== Gallus gallus MARC1, MOSC domain-containing protein ==

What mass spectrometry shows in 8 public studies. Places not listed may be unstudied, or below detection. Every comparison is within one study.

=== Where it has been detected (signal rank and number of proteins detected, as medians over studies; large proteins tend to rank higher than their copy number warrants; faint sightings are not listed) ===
liver [#410 of 3300 (2 studies, 250 to 570)]
brain [#1300 of 6300 (1 study)]
breast muscle [#620 of 1300 (1 study)]
chondrogenic micromass culture [#2400 of 5900 (1 study)]
bursa of Fabricius (Gallus gallus with Reticuloendotheliosis virus) [#2900 of 5600 (1 study)]

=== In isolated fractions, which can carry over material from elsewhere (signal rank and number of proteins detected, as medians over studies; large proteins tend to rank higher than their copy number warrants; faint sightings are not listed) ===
pectoralis major muscle, sarcoplasmic reticulum [#100 of 1700 (1 study)]

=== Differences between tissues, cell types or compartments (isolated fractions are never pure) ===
migrasomes (collagen) vs cell body — Gallus gallus embryo cells — 1.5x higher (n=3)